**EARS2, Probable glutamate--tRNA ligase, mitochondrial in Sus scrofa**

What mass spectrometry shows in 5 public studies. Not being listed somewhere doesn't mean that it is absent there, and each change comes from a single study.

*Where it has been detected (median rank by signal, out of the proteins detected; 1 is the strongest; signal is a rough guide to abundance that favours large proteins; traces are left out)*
- pancreas — rank 1700 of 6900 (1 study)
- anterior pituitary cells — rank 2700 of 6400 (1 study)
- liver — rank 3200 of 5600 (1 study)
- left ventricle — rank 3300 of 5000 (1 study)
- right ventricle — rank 3400 of 5000 (1 study)
- pancreatic ductal organoids — rank 5200 of 8300 (1 study)